## Mus musculus Ces2c (Acylcarnitine hydrolase)

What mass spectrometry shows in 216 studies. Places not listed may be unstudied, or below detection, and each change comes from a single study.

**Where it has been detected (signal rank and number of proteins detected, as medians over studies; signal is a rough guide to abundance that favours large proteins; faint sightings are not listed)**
- intestinal epithelial cells [rank 200 of 7300 (1 study)]
- large intestine [rank 210 of 7300 (1 study)]
- cecum [rank 180 of 4200 (1 study)]
- proximal colon [rank 230 of 5900 (1 study)]
- small intestine [rank 240 of 5200 (3 studies, 210 to 640)]
- stomach [rank 320 of 7700 (3 studies, 140 to 350)]
- colon epithelial cells [rank 300 of 5800 (4 studies, 140 to 1000)]
- saliva [rank 210 of 2700 (1 study)]
- kidney [rank 320 of 4600 (25 studies, middle half 240 to 770)]
- colon enterocytes [rank 180 of 1500 (1 study)]
- colon absorptive progenitor cells [rank 210 of 1600 (1 study)]
- efferent mesenteric lymph [rank 97 of 350 (1 study)]
- small intestine epithelium [rank 340 of 4200 (2 studies, 190 to 490)]
- distal colon [rank 410 of 6000 (1 study)]
- feces (microbial community with Mus musculus) [rank 120 of 530 (2 studies, 100 to 150)]
- gastric epithelial cells [rank 360 of 4400 (1 study)]
- afferent mesenteric lymph [rank 100 of 330 (1 study)]
- jejunum [rank 400 of 4500 (4 studies, 39 to 880)]
- intestine [rank 500 of 6000 (4 studies, 55 to 1000)]
- ileum [rank 410 of 3800 (2 studies, 390 to 420)]
- intestinal organoids [rank 440 of 4600 (3 studies, 230 to 930)]
- feces [rank 210 of 990 (1 study)]
- colon crypt stem cells [rank 320 of 1600 (1 study)]
- colon secretory progenitor cells [rank 270 of 1100 (1 study)]
- kidney tubules [rank 640 of 6100 (2 studies, 560 to 730)]
- intestinal juice [rank 160 of 360 (1 study)]
- primary hepatocytes [rank 610 of 4900 (2 studies, 190 to 1000)]
- feces (Mus musculus with microbial community) [rank 120 of 170 (1 study)]
- hepatocytes [rank 610 of 3600 (6 studies, 230 to 1800)]
- liver [rank 710 of 4800 (87 studies, middle half 440 to 1100)]
- colon epithelium (Mus musculus with Citrobacter rodentium) [rank 1100 of 6300 (1 study)]
- LSK hematopoietic stem and progenitor cells [rank 560 of 1500 (1 study)]
- blood serum [rank 420 of 840 (3 studies, 250 to 520)]
- colonic mucus [rank 590 of 1500 (1 study)]
- MEF cells [rank 1100 of 5100 (1 study)]
- blood plasma [rank 450 of 840 (5 studies, 210 to 510)]
- kidney cortex [rank 670 of 1800 (1 study)]
- glomerulus [rank 1200 of 5200 (4 studies, 560 to 3200)]
- colon [rank 990 of 3400 (11 studies, middle half 680 to 1400)]
- urine [rank 780 of 2000 (1 study)]
- abscess interface (Mus musculus with Staphylococcus aureus) [rank 920 of 2200 (1 study)]
- skin [rank 1400 of 5100 (2 studies, 200 to 2600)]
- intestinal crypts [rank 1300 of 4100 (1 study)]
- cornea [rank 690 of 1100 (1 study)]
- cecal contents (microbial community with Mus musculus) [rank 1000 of 1800 (1 study)]
- colon (Mus musculus with Citrobacter rodentium) [rank 1700 of 4700 (1 study)]
- kidney (Mus musculus with Mouse kidney parvovirus) [rank 1100 of 2100 (1 study)]
- testis [rank 2500 of 9500 (2 studies, 1600 to 3400)]
- glomeruli [rank 2700 of 9700 (1 study)]
- visceral adipose tissue [rank 2700 of 8700 (1 study)]
- diaphragm [rank 2300 of 6100 (1 study)]
- renal proximal tubule cells [rank 1400 of 2000 (1 study)]
- alveolar macrophages [rank 1900 of 4000 (1 study)]
- subcutaneous adipose tissue [rank 2900 of 8700 (1 study)]
- neuroblastoma tumor [rank 3200 of 8200 (2 studies, 2700 to 3700)]
- liver-recruited macrophages [rank 2400 of 4600 (1 study)]
- spleen [rank 3300 of 8100 (5 studies, 330 to 5800)]
- skeletal muscle [rank 2900 of 6100 (2 studies, 1600 to 4200)]
- CD4+ T cells [rank 3000 of 6000 (2 studies, 2000 to 4000)]
- quadriceps muscle [rank 2400 of 4000 (1 study)]
- sublingual gland [rank 2400 of 3900 (1 study)]
- ovary [rank 3300 of 6900 (2 studies, 2800 to 3700)]
- lung [rank 3400 of 7000 (5 studies, 1400 to 4800)]
- heart [rank 2700 of 4300 (2 studies, 2600 to 2800)]
- Paneth cells [rank 2800 of 4600 (1 study)]
- lung neutrophils [rank 2600 of 3800 (1 study)]
- embryonic fibroblasts [rank 4000 of 8800 (1 study)]
- subcutaneous white adipose tissue [rank 3500 of 6900 (2 studies, 3300 to 3700)]
- brown adipose tissue [rank 3800 of 7900 (1 study)]
- epididymal white adipose tissue [rank 3700 of 5900 (2 studies, 2900 to 4600)]
- kidney glomerulus [rank 5400 of 8800 (1 study)]

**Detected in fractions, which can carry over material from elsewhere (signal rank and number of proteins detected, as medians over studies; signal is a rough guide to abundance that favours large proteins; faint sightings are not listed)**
- intestinal organoids, mitochondria [rank 220 of 2700 (1 study)]
- feces, extracellular proteins (Mus musculus with microbial community) [rank 100 of 370 (1 study)]
- mesothelial cells, membranes [rank 370 of 3700 (1 study)]
- kidney, integral membranes [rank 250 of 1700 (1 study)]
- primary hepatocytes, culture medium [rank 340 of 2900 (1 study)]
- blood serum, HDL [rank 160 of 610 (1 study)]
- liver, mitochondria [rank 360 of 2200 (3 studies, 200 to 400)]
- small intestine, extracellular vesicles [rank 250 of 900 (1 study)]
- liver, cytoplasm [rank 790 of 6600 (1 study)]
- mesothelial cells, cytosol [rank 700 of 2600 (1 study)]
- liver, nuclear extract [rank 1100 of 6500 (1 study)]
- kidney, nuclear extract [rank 1400 of 7200 (1 study)]
- liver, membranes [rank 1000 of 3500 (1 study)]

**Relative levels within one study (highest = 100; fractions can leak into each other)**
- kidney 100, lung 3
- kidney 100, liver 46, brain 9
- kidney 100, large intestine 36, stomach 24, small intestine 21, down to lung 1
- paw skin 100, dorsal root ganglion 11

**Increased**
- FOXK1 overexpression vs empty vector, both activated with CD3/CD28 for 24 h — primary CD4+ T cells from mice transduced with a Foxk1 vector vs primary CD4+ T cells from mice transduced with an empty vector — 2.2-fold (n=4)
- FOXK1 overexpression vs empty vector, both activated with CD3/CD28 for 48 h — primary CD4+ T cells from mice transduced with a Foxk1 vector vs primary CD4+ T cells from mice transduced with an empty vector — 2.9-fold (n=4)
- heterozygous Chchd10 mutant knock-in vs wild type — heart tissue of mice — 2.5-fold (n=4)
- differentiated enterocyte-like state (Wnt inhibition with IWP-2) vs crypt-like state (Wnt stimulation with CHIR99021) — mini-gut organoids grown from mouse Lgr5+ intestinal stem cells in Matrigel — 8.6-fold (n=3)
- differentiated enterocyte-like state (Wnt inhibition with IWP-2) vs crypt-like state (Wnt stimulation with CHIR99021) — culture medium of mini-gut organoids grown from mouse Lgr5+ intestinal stem cells — 4.7-fold (n=2)
- differentiated (Wnt inhibition, IWP-2) vs crypt-like (Wnt stimulation, CHIR99021) — mini-gut organoids grown in Matrigel from mouse Lgr5+ intestinal stem cells — 8.6-fold (n=3)
- 4 weeks vs 1 week of age — kidney of C57BL/6J mice — 12-fold (n=10)
- DEN-induced tumor vs saline-treated liver — mitochondria isolated from liver of adult C3H/HeJ mice — 3.7-fold (n=8)
- DEN-induced tumor vs nontumor tissue of DEN-treated mice — mitochondria isolated from liver of adult C3H/HeJ mice — 5.4-fold (n=9)
- hepatocyte-specific HyD-LIR-Venus expression (Alb-Cre) vs HyD-LIR flox/flox control without Cre — livers of 5-week-old HyD-LIR flox/flox mice — 6.5-fold
- NPLC0393 vs no NPLC0393, both with CCl4 — liver of male C57BL/6 mice — 1.4-fold (n=3)
- 4 weeks vs 1 week of age — liver of C57BL/6J mice — 2.1-fold (n=10)
- cold (5 °C) vs thermoneutral (30 °C), 3 weeks — liver of male C57BL/6J mice — 2.4-fold (n=8)
- hepatocyte-specific Atg7 knockout vs control — cytoplasmic fraction of livers from 3-month-old C57BL/6 mice — 8.9-fold
- hepatocyte Atg7 knockout with p62 S351A vs control — cytoplasmic fraction of livers from 3-month-old C57BL/6 mice — 6.7-fold
- Pkp2 conditional knockout vs control — right ventricle of mice — 1.4-fold (n=5)
- imiquimod with vehicle gel vs vehicle gel only — back skin of adult mice — 2.2-fold (n=6)
- dietary restriction vs ad libitum feeding — small intestinal crypts of young mice — 1.8-fold (n=4)

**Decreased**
- TLR9 ligand added vs none, in wild-type B cells stimulated with anti-IgM and anti-CD40 — splenic CD23+ B cells from mice, purified and stimulated in vitro — 1.9-fold (n=4)
- TLR9 ligand added vs none, in Rock1 knockout B cells stimulated with anti-IgM and anti-CD40 — splenic CD23+ B cells from mice, purified and stimulated in vitro — 1.9-fold (n=4)
- 12 days after Trypanosoma brucei brucei infection vs before infection, in haptoglobin-knockout mice — blood plasma of haptoglobin-knockout mice — 2-fold (n=3)
- adenine-induced chronic kidney disease vs control diet, both vehicle-treated — blood serum of adult male C57BL/6JCrl mice — 1.9-fold (n=5)
- methyl beta-cyclodextrin (24 h) vs vehicle — membrane fraction of bone marrow cells from INR leukemic mice cultured ex vivo — 1.7-fold (n=3)
- DSS colitis vs untreated — FFPE colon tissue of mice — 5.5-fold (n=3)
- Citrobacter rodentium infection (14 days) vs uninfected, in Dhps floxed mice — isolated colonic epithelial cells of mice — 2.3-fold (n=4)
- Citrobacter rodentium infection (14 days) vs uninfected, in epithelial Dhps-deleted mice — isolated colonic epithelial cells of mice — 2.6-fold (n=3)
- wild-type C. rodentium-attached cells (6 dpi) vs uninfected — EpCAM+ colonic epithelial cells sorted from distal colon of C57BL/6 mice — 4.7-fold (n=3)
- CRM12 C. rodentium-attached cells (6 dpi) vs uninfected — EpCAM+ colonic epithelial cells sorted from distal colon of C57BL/6 mice — 3.7-fold (n=3)
- Hpb infection (day 14) vs naive, in control mice — duodenum of adult MCPT5WT x ST2f/f littermate control mice — 2.1-fold (n=4)
- wild-type Citrobacter rodentium infection vs uninfected — intestinal epithelial cells isolated from the colon of mice — 2.5-fold (n=2)
- unilateral ureteral obstruction vs sham operation — kidney of adult mice — 11-fold (n=5)
- Apc/Smad4 intestinal cancer cachexia vs wild-type littermates, males — liver of C57BL/6N-background mice — 1.6-fold (n=2)
- SEKI melanoma xenograft cachexia vs tumour-free controls, males — liver of BALB/c nude mice — 1.4-fold (n=2)
- CCl4 vs olive oil control — liver of male C57BL/6 mice — 2.6-fold (n=3)
- IMT vs vehicle, both on a chow diet — liver tissue of adult male C57BL/6N mice on a chow diet — 2.5-fold (n=3)
- high-fat diet vs chow diet, both vehicle-treated — liver tissue of adult male C57BL/6N mice on a high-fat diet vs liver tissue of adult male C57BL/6N mice on a chow diet — 2.3-fold (n=3)
- IMT vs vehicle, both on a chow diet — ultrapure mitochondria isolated from liver of adult male C57BL/6N mice on a chow diet — 2.3-fold (n=3)
- high-fat diet vs chow diet, both vehicle-treated — ultrapure mitochondria isolated from liver of adult male C57BL/6N mice on a high-fat diet vs ultrapure mitochondria isolated from liver of adult male C57BL/6N mice on a chow diet — 2.4-fold (n=3)
- hepatocyte Tsc1 knockout vs wild type — livers of adult female mice after 24 h fasting — 1.4-fold (n=4)
- advanced NASH (fibrotic) vs normal — liver of mice — 2.2-fold (n=8)
- high-fat diet vs regular chow diet, 3 months — liver of Ldlr-deficient mice — 1.6-fold (n=6)
- high-fat diet vs regular chow diet, 6 months — liver of Ldlr-deficient mice — 2.3-fold (n=6)
- liver-specific Lonp1 knockout vs wild type — liver of mice — 2-fold (n=3)
- old (19-21 months) vs young adult (3-4 months) — liver of mice — 2.5-fold (n=5)
- C26 tumour-bearing cachexia vs PBS control, both vehicle-treated — liver of adult male CD2F1 mice — 5.8-fold (n=4)
- long-acting glucagon analogue vs vehicle, chow diet — liver of mice — 26-fold (n=4)
- long-acting glucagon analogue vs vehicle, wild type on high-fat diet — liver of mice — 4.4-fold (n=4)
- high-fat diet vs normal chow diet — liver of mice — 2-fold (n=8)
- Ndufs4 knockout vs non-targeting control — allograft tumors of mouse melanoma cells grown in C57BL/6 mice — 1.9-fold (n=4)
- 4 weeks vs 1 week of age — spleen of C57BL/6J mice — 2.4-fold (n=10)
- 8 weeks vs 4 weeks of age — spleen of C57BL/6J mice — 2.2-fold (n=10)
- cold (5 °C) vs thermoneutral (30 °C), 3 weeks — subcutaneous white adipose tissue of male C57BL/6J mice — 1.6-fold (n=5)

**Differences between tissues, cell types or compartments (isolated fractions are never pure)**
- abscess interface vs cortex, 10 days post infection — Mus musculus — quantified only in Cortex 10 dpi (n=2)
- cTECs vs mTECs — Mus musculus — 2.8-fold lower (n=3)
- distal vs proximal colon epithelium — Mus musculus — 1.5-fold lower (n=4)
- villi vs crypts, both pair-fed — Mus musculus — 4.2-fold higher (n=7)
- kidney vs brain — Mus musculus — 10-fold higher (n=2)
- kidney vs liver, ZT10 — Mus musculus nuclear extract — 1.6-fold lower (n=3)
- abscess vs cortex, 4 days post infection — Mus musculus — 2.9-fold lower (n=3)
- abscess vs cortex, 10 days post infection — Mus musculus — quantified only in Cortex 10 dpi (n=2)
- Lgr5-high cells vs Lgr5-low cells — Mus musculus — 2-fold lower (n=12)
- lobule layer 8 vs lobule layer 1 — hepatocytes sorted by CD73 and E-cadherin from mouse liver — 26-fold lower (n=5)
- liver vs brain — Mus musculus — 4.8-fold higher (n=2)
- lung vs kidney — Mus musculus — 39-fold lower (n=3)
- lung vs liver, ZT7 — Mus musculus nuclear extract — 4.1-fold lower (n=3)
- epithelial cell-enriched fraction vs whole jejunum tissue — Mus musculus — 3.8-fold higher (n=9)